# Homo sapiens MCTS1 (Malignant T-cell-amplified sequence 1) (entries 1 to 275 of 827)

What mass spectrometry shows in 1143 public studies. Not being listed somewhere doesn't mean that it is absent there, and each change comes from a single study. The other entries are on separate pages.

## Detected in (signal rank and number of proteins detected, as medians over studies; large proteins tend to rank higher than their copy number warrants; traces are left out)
* menstrual blood-derived mesenchymal stem cells | no. 86 of 1300 (1 study)
* SNU-423 cells | no. 270 of 6600 (1 study)
* HEK293A cells | no. 310 of 4400 (1 study)
* NIH:OVCAR-3 cells | no. 360 of 4900 (1 study)
* cholangiocytes | no. 460 of 7500 (1 study)
* HCC827 cells | no. 350 of 4500 (2 studies, 340 to 360)
* NCI-H660 cells | no. 530 of 9500 (1 study)
* IMR-90 cells | no. 490 of 7500 (1 study)
* CaOV3 cells | no. 470 of 5000 (1 study)
* ES-2 cells | no. 470 of 4800 (1 study)
* A375R cells | no. 520 of 5600 (1 study)
* BT40 cells | no. 470 of 4600 (1 study)
* JHOC-5 cells | no. 620 of 6900 (2 studies, 380 to 870)
* SK-MEL-2 cells | no. 620 of 6600 (1 study)
* iPSC-derived dopaminergic neurons | no. 730 of 8800 (1 study)
* HEK293 Flp-In cells | no. 740 of 8400 (1 study)
* BJ fibroblasts | no. 410 of 2500 (1 study)
* MFM223 and MDA-MB-231 cells | no. 700 of 6900 (1 study)
* urothelial cells | no. 730 of 7500 (1 study)
* liver metastasis | no. 710 of 7000 (1 study)
* urothelial cells (Homo sapiens with BK polyomavirus) | no. 730 of 7500 (1 study)
* OVSAHO cells | no. 600 of 5000 (1 study)
* LM3 cells | no. 620 of 5300 (1 study)
* LPS141 cells | no. 700 of 6600 (1 study)
* BxPC-3 cells | no. 510 of 3300 (3 studies, 500 to 960)
* Calu-3 cells (Homo sapiens with Severe acute respiratory syndrome coronavirus 2) | no. 760 of 7400 (4 studies, 420 to 1100)
* Flp-In 293 cells | no. 780 of 7700 (1 study)
* Huh7 xenograft tumor (Homo sapiens with Mus musculus) | no. 600 of 4400 (1 study)
* blood | no. 410 of 2100 (2 studies, 320 to 490)
* Panc 10.05 cells | no. 670 of 5500 (1 study)
* KM12SM cells | no. 740 of 6700 (1 study)
* medulloblastoma tumor | no. 830 of 8300 (1 study)
* KM12C cells | no. 760 of 6800 (1 study)
* prostate cancer organoids | no. 780 of 7100 (1 study)
* Ramos cells | no. 690 of 5500 (4 studies, 300 to 930)
* skin organoid epidermis | no. 790 of 7100 (1 study)
* double-positive cells | no. 710 of 5800 (1 study)
* H441 cells | no. 820 of 7700 (2 studies, 740 to 910)
* exocrine pancreas | no. 720 of 5800 (2 studies, 640 to 810)
* NCI-H1568 cells | no. 810 of 7200 (1 study)
* telencephalic organoids | no. 740 of 5900 (1 study)
* SCaBER cells | no. 730 of 5400 (1 study)
* low-grade serous ovarian carcinoma cell lines | no. 730 of 5500 (1 study)
* lung microvascular endothelial cells | no. 670 of 4600 (1 study)
* H4 cells | no. 710 of 5100 (1 study)
* H1299 cells | no. 850 of 7300 (3 studies, 720 to 1300)
* neurons | no. 760 of 5800 (1 study)
* trophectoderm-like cells | no. 930 of 8600 (1 study)
* 293T cells (Homo sapiens with Severe acute respiratory syndrome coronavirus 2) | no. 890 of 7600 (1 study)
* KURAMOCHI cells | no. 730 of 5100 (1 study)
* cardiac endothelial cells | no. 940 of 8400 (1 study)
* HT-29 cells | no. 900 of 7500 (5 studies, 640 to 1400)
* LS180 cells | no. 1100 of 11000 (1 study)
* lung endothelial cells | no. 970 of 8500 (1 study)
* kidney endothelial cells | no. 970 of 8500 (1 study)
* SW620 cells | no. 750 of 5000 (6 studies, 510 to 1900)
* NCI-H2030 cells | no. 800 of 5600 (2 studies, 690 to 910)
* brain endothelial cells | no. 990 of 8500 (1 study)
* OECM-1 cells | no. 880 of 6700 (1 study)
* GAMG cells | no. 900 of 7000 (2 studies, 460 to 1300)
* liver endothelial cells | no. 990 of 8400 (1 study)
* blood outgrowth endothelial cells | no. 990 of 8300 (1 study)
* HCC1937 cells | no. 690 of 4100 (1 study)
* SW480 and SW620 cells | no. 660 of 3700 (1 study)
* T24 cells | no. 970 of 7700 (2 studies, 510 to 1400)
* iPSC-derived midbrain dopaminergic neurons | no. 910 of 6800 (2 studies, 510 to 1300)
* 293T cells | no. 810 of 5400 (2 studies, 720 to 900)
* organotypic epidermis | no. 910 of 6700 (1 study)
* DU145 cells | no. 880 of 6200 (2 studies, 780 to 980)
* MV4-11 cells | no. 900 of 6300 (6 studies, 690 to 2300)
* BEAS-2B cells | no. 750 of 4400 (2 studies, 560 to 930)
* Calu-3 cells | no. 980 of 7400 (2 studies, 480 to 1500)
* microglia | no. 980 of 7200 (1 study)
* Hs68 cells | no. 390 of 1200 (1 study)
* HMy2.C1R cells | no. 1000 of 7700 (1 study)
* MEG-01 cells | no. 990 of 7300 (2 studies, 580 to 1400)
* SCC61 cells | no. 670 of 3300 (1 study)
* PC-3 cells | no. 890 of 5800 (8 studies, middle half 640 to 1200)
* BT-474 cells | no. 890 of 5800 (4 studies, 710 to 2300)
* LGG275 astrocytoma cells | no. 860 of 5300 (1 study)
* medulloblastoma | no. 1000 of 7700 (2 studies, 810 to 1300)
* SW1463 cells | no. 1100 of 8600 (1 study)
* SW480 cells | no. 950 of 6500 (9 studies, middle half 690 to 1500)
* MDA-MB-415 cells | no. 750 of 4000 (1 study)
* RCC4 cells | no. 940 of 6300 (1 study)
* T47D cells | no. 780 of 4300 (8 studies, middle half 690 to 1100)
* HaCaT cells | no. 910 of 5800 (5 studies, 570 to 1100)
* Ewing sarcoma cells | no. 1000 of 7300 (1 study)
* mesangial cells | no. 1000 of 6800 (1 study)
* 1321N1 cells | no. 1300 of 11000 (1 study)
* iPSC-derived astrocytes | no. 1000 of 6800 (4 studies, 620 to 2400)
* iPSC-derived neurons | no. 1000 of 6800 (6 studies, 730 to 2000)
* HUVEC | no. 980 of 6500 (5 studies, 910 to 1400)
* EBC-1 cells | no. 1000 of 7100 (1 study)
* choroid plexus organoids | no. 970 of 6300 (1 study)
* U-87 MG cells | no. 1100 of 7400 (3 studies, 750 to 1500)
* Jurkat cells | no. 820 of 4400 (17 studies, middle half 620 to 1100)
* HAP1 cells | no. 1000 of 7000 (12 studies, middle half 730 to 1700)
* HPAF-II cells | no. 760 of 3800 (2 studies, 720 to 820)
* U2OS cells | no. 900 of 5200 (18 studies, middle half 710 to 1500)
* AC16 cells | no. 1000 of 6500 (2 studies, 940 to 1100)
* LNCaP cells | no. 960 of 6000 (7 studies, 570 to 1800)
* KCNR cells | no. 1200 of 8700 (1 study)
* cultured cancer cells | no. 1200 of 8300 (1 study)
* SK-N-BE(2)-C cells | no. 870 of 4700 (1 study)
* OCI cells | no. 680 of 2900 (1 study)
* neuroepithelial stem cells | no. 730 of 3200 (1 study)
* fibroblasts (Homo sapiens with human cytomegalovirus) | no. 1000 of 6600 (1 study)
* leukemic stem/progenitor cells | no. 1100 of 7800 (1 study)
* HEK293 cells | no. 1000 of 6000 (37 studies, middle half 690 to 1400)
* HaCaT cells (Homo sapiens with Human alphaherpesvirus 1) | no. 980 of 5800 (1 study)
* SH-SY5Y cells | no. 1100 of 7300 (14 studies, middle half 1000 to 1400)
* mobilized peripheral blood CD34+ cells | no. 1200 of 8300 (1 study)
* PC-3 and PC-3M cells | no. 670 of 2600 (1 study)
* HEK293T cells | no. 950 of 5300 (44 studies, middle half 770 to 1300)
* esophagus | no. 1000 of 5900 (2 studies, 770 to 1200)
* WPMY-1 cells | no. 720 of 3100 (1 study)
* A375 cells | no. 980 of 5600 (14 studies, middle half 850 to 1300)
* A2780 cells | no. 1100 of 7300 (3 studies, 620 to 1800)
* H460 cells | no. 1100 of 6500 (1 study)
* SK-N-BE(2) cells | no. 1100 of 6600 (2 studies, 800 to 1300)
* WM239A cells | no. 1100 of 7200 (1 study)
* Panc-1 cells | no. 1000 of 5900 (7 studies, 490 to 1400)
* RPMI-8226 cells | no. 1000 of 6200 (2 studies, 800 to 1300)
* KMS-34 cells | no. 910 of 4700 (1 study)
* endothelial colony forming cells | no. 1200 of 8300 (1 study)
* jejunal enteroids | no. 1100 of 6700 (1 study)
* KM12 cells | no. 990 of 5500 (2 studies, 940 to 1000)
* A549 cells (Homo sapiens with Influenza A virus) | no. 1100 of 7100 (4 studies, 800 to 3000)
* patient-derived tumoroids | no. 1100 of 6600 (1 study)
* QBI-293 cells | no. 1100 of 7000 (1 study)
* lentoid bodies | no. 1300 of 8700 (1 study)
* MIA PaCa-2 cells | no. 1000 of 6100 (9 studies, middle half 910 to 1200)
* OPM-2 cells | no. 1200 of 8100 (1 study)
* A549-ACE2 cells | no. 1000 of 5700 (3 studies, 980 to 3000)
* colorectal adenoma | no. 980 of 5200 (2 studies, 940 to 1000)
* neural progenitor cells | no. 1200 of 7300 (3 studies, 960 to 1300)
* Caco-2 cells | no. 910 of 4500 (5 studies, 710 to 1500)
* CD4+ CAR-T cells | no. 970 of 5100 (1 study)
* intestinal organoid monolayers (Homo sapiens with microbial community) | no. 1100 of 6300 (1 study)
* A549-ACE2 cells (Homo sapiens with Severe acute respiratory syndrome coronavirus 2) | no. 1000 of 5700 (3 studies, 1000 to 2900)
* coronary artery endothelial cells | no. 950 of 4700 (3 studies, 850 to 1100)
* HT-1080 cells | no. 1100 of 6600 (4 studies, 870 to 2300)
* blastocyst | no. 1100 of 5800 (1 study)
* cerebral organoids | no. 1100 of 6100 (7 studies, 290 to 2900)
* gingival fibroblasts (Homo sapiens with Human alphaherpesvirus 1) | no. 1000 of 5200 (1 study)
* CD34+ hematopoietic stem/progenitor cells | no. 1200 of 7000 (1 study)
* mesenchymal stem cells | no. 1100 of 6300 (3 studies, 1000 to 1400)
* HBEC3-KT cells | no. 960 of 4600 (1 study)
* dermal microvascular endothelial cells | no. 1200 of 6700 (2 studies, 1000 to 1300)
* HPNE cells | no. 1000 of 4900 (1 study)
* Mast97 cells | no. 1300 of 8700 (1 study)
* LX-2 cells | no. 1200 of 7300 (2 studies, 1200 to 1300)
* A549 cells (Homo sapiens with Simian adenovirus Y25 with Severe acute respiratory syndrome coronavirus 2) | no. 1100 of 6400 (1 study)
* SaOS-2 cells | no. 1000 of 5400 (2 studies, 560 to 1500)
* MAST109 cells | no. 1300 of 8700 (1 study)
* A549-ACE2 cells (Homo sapiens with Severe acute respiratory syndrome-related coronavirus) | no. 1100 of 5700 (1 study)
* AGS cells | no. 1000 of 5300 (3 studies, 1000 to 1100)
* N/TERT keratinocytes | no. 990 of 4700 (1 study)
* infected red blood cells (Plasmodium falciparum with Homo sapiens) | no. 630 of 1900 (1 study)
* WaGa cells (Homo sapiens with Merkel cell polyomavirus) | no. 940 of 4200 (1 study)
* iPSC-derived cardiomyocyte differentiation culture | no. 960 of 4400 (1 study)
* epidermal keratinocytes | no. 740 of 2600 (2 studies, 640 to 840)
* glioma stem cells | no. 1200 of 7000 (3 studies, 1100 to 2600)
* A549 cells | no. 1200 of 6300 (28 studies, middle half 950 to 1500)
* MCF-7 cells | no. 1100 of 5200 (26 studies, middle half 760 to 1400)
* dentate gyrus | no. 1000 of 4900 (1 study)
* MOLT-4 cells | no. 1100 of 5600 (2 studies, 920 to 1300)
* PSN1 cells | no. 1400 of 8900 (1 study)
* renal proximal tubular epithelial cells | no. 1300 of 7500 (1 study)
* melanoma | no. 1300 of 7300 (3 studies, 580 to 2400)
* MelJuSo cells | no. 1100 of 5000 (2 studies, 950 to 1200)
* GP2d cells | no. 1200 of 6200 (1 study)
* neural stem cells | no. 1400 of 8400 (2 studies, 960 to 1800)
* CD8+ CAR-T cells | no. 1200 of 6400 (1 study)
* glioblastoma stem cells | no. 870 of 3400 (1 study)
* HD-MB03 cells | no. 980 of 4300 (2 studies, 470 to 1500)
* mammary epithelial and breast cancer cell lines | no. 980 of 4300 (1 study)
* lymphoma cell lines | no. 1400 of 9100 (1 study)
* HUVEC-CS cells | no. 1200 of 5900 (1 study)
* BE(2)-C cells | no. 1100 of 5400 (2 studies)
* MDA-MB-468 cells | no. 1100 of 5600 (5 studies, 910 to 2300)
* limbal epithelial stem cells | no. 960 of 4100 (1 study)
* Ewing sarcoma xenograft tumors (Homo sapiens with Mus musculus) | no. 1100 of 5600 (1 study)
* T-REx-293 cells | no. 1300 of 7100 (2 studies, 1200 to 1300)
* Huh7 cells (Homo sapiens with Severe acute respiratory syndrome coronavirus 2) | no. 1300 of 7600 (1 study)
* HFFF-TERT fibroblasts | no. 1300 of 6900 (2 studies, 1100 to 1400)
* A673 cells | no. 1200 of 5900 (2 studies)
* differentiated neurons | no. 860 of 3200 (1 study)
* platelets | no. 900 of 3500 (5 studies, 260 to 1900)
* glioblastoma cells | no. 1300 of 6800 (4 studies, 690 to 1600)
* SEM cells | no. 1400 of 8100 (1 study)
* NCI-H1650 cells | no. 890 of 3300 (1 study)
* substantia nigra | no. 1100 of 5000 (2 studies, 990 to 1200)
* Flp-In T-REx 293 cells | no. 1400 of 8300 (1 study)
* red blood cells | no. 470 of 930 (1 study)
* K562 cells | no. 1200 of 6200 (19 studies, middle half 870 to 1700)
* pancreas | no. 1100 of 4500 (5 studies, 1000 to 1600)
* JSQ-3 cells | no. 900 of 3300 (1 study)
* embryonic stem cells | no. 1300 of 7200 (5 studies, 930 to 3000)
* hippocampal graft (Homo sapiens with Mus musculus) | no. 1400 of 7600 (1 study)
* NCI-H23 cells | no. 1200 of 5400 (2 studies, 860 to 1500)
* 2102Ep cells | no. 900 of 3200 (1 study)
* peripheral blood leukocytes | no. 1000 of 4100 (1 study)
* Caco-2 cells (Homo sapiens with Severe acute respiratory syndrome coronavirus 2) | no. 1200 of 5200 (3 studies, 950 to 2100)
* renal proximal tubular epithelial cells (Homo sapiens with BK polyomavirus) | no. 1400 of 7500 (1 study)
* H1688 cells | no. 740 of 2200 (1 study)
* HMEC-1 cells | no. 920 of 3300 (1 study)
* HFFF-TERT fibroblasts (Homo sapiens with Vaccinia virus) | no. 1300 of 6900 (2 studies, 1100 to 1600)
* cytotrophoblast progenitor cells | no. 870 of 2900 (1 study)
* COR-L24 cells | no. 1500 of 8500 (1 study)
* cardiac fibroblasts | no. 1000 of 3900 (1 study)
* umbilical vein endothelial cells | no. 1200 of 5900 (3 studies, 880 to 1300)
* RD cells | no. 1400 of 7700 (2 studies, 810 to 2000)
* H292 cells | no. 660 of 1700 (1 study)
* DKFZ-BT40 cells | no. 1200 of 5600 (1 study)
* jejunal mucosa | no. 1300 of 6400 (1 study)
* skull | no. 1100 of 4200 (2 studies, 920 to 1200)
* brainstem | no. 1000 of 4000 (1 study)
* OVCAR-8 cells | no. 1300 of 6000 (3 studies, 920 to 2200)
* LM2 cells | no. 1400 of 7400 (1 study)
* SeAx cells | no. 960 of 3500 (1 study)
* H226 cells | no. 920 of 3100 (1 study)
* Merkel cell carcinoma xenograft tumor (Homo sapiens with Mus musculus) | no. 1700 of 11000 (1 study)
* MRC-5 cells | no. 1100 of 4700 (2 studies, 550 to 1700)
* SGBS preadipocytes | no. 840 of 2600 (1 study)
* rectal cancer | no. 1000 of 4000 (1 study)
* A549 cells (Homo sapiens with Influenza B virus) | no. 1200 of 5300 (1 study)
* epithelium overlying fibroblastic foci | no. 830 of 2500 (1 study)
* jejunal enterocytes | no. 1300 of 6200 (1 study)
* C-28/I2 cells | no. 1000 of 3800 (1 study)
* ovarian tumor | no. 1400 of 7300 (3 studies, 1200 to 1600)
* SK-OV-3 cells | no. 1000 of 3900 (5 studies, 410 to 1800)
* diffuse intrinsic pontine glioma cells | no. 850 of 2600 (1 study)
* vertebra | no. 1300 of 5700 (1 study)
* AMO-1 cells | no. 1000 of 3900 (2 studies, 620 to 1500)
* SUIT-2.028 cells | no. 700 of 1700 (1 study)
* endothelial cells | no. 1100 of 4300 (1 study)
* bone marrow mesenchymal progenitor cells | no. 990 of 3500 (1 study)
* SK-MEL-28 cells | no. 1400 of 7000 (2 studies, 1000 to 1800)
* articular chondrocytes | no. 1400 of 7200 (1 study)
* BJ-5ta cells | no. 1400 of 6400 (1 study)
* OCI-Ly1 cells | no. 1500 of 7900 (1 study)
* SK-HEP-1 cells | no. 1000 of 3600 (1 study)
* tonsil | no. 1200 of 5000 (1 study)
* MKL-1 cells (Homo sapiens with Merkel cell polyomavirus) | no. 1100 of 3900 (1 study)
* colorectal cancer organoids | no. 1300 of 6200 (3 studies, 850 to 1800)
* SKOV3-IP1 cells | no. 1400 of 6300 (1 study)
* head and neck squamous cell carcinoma tumor | no. 1600 of 9200 (1 study)
* MDA-MB-231 cells | no. 1200 of 4700 (34 studies, middle half 980 to 1400)
* anterior lens capsule | no. 1300 of 5500 (1 study)
* meibomian gland carcinoma cells | no. 1000 of 3800 (1 study)
* SUP-T1 cells | no. 890 of 2700 (2 studies, 610 to 1200)
* IGROV1 cells | no. 1200 of 5200 (1 study)
* A431/CCKBR cells | no. 1000 of 3500 (1 study)
* skin-derived mast cells | no. 1100 of 4100 (1 study)
* iPSC-derived endothelial cells | no. 1400 of 6700 (1 study)
* THP-1 cells (Homo sapiens with Semliki Forest virus) | no. 1200 of 4900 (1 study)
* myoblasts (Homo sapiens with Zika virus) | no. 990 of 3300 (1 study)
* lung tumor | no. 1300 of 5700 (4 studies, 970 to 1800)
* A431 cells | no. 1200 of 4400 (3 studies, 300 to 2000)
* pluripotent stem cells | no. 1300 of 5600 (1 study)
* keratinocytes | no. 1100 of 4200 (4 studies, 890 to 1900)
* iPSC-derived microglia | no. 1400 of 6500 (3 studies, 620 to 1800)
* pancreatic duct-like organoids | no. 1300 of 5200 (2 studies, 1100 to 1400)
* air-liquid interface bronchial epithelial cultures (Homo sapiens with Rhinovirus C) | no. 780 of 1900 (1 study)
* memory T cells | no. 1300 of 5500 (1 study)
* A549 cells (Homo sapiens with Human adenovirus C serotype 5) | no. 1300 of 5600 (1 study)
* iPSC-derived podocytes | no. 1000 of 3400 (1 study)
* triple-negative breast cancer cells | no. 850 of 2300 (1 study)
* A-498 cells | no. 1000 of 3300 (1 study)
* retinal pigment epithelium | no. 1500 of 7100 (1 study)
* bladder cancer cell lines | no. 1300 of 4900 (1 study)
* urothelial tumoroids | no. 1100 of 3800 (1 study)
* skin fibroblasts | no. 1200 of 4100 (6 studies, 630 to 3300)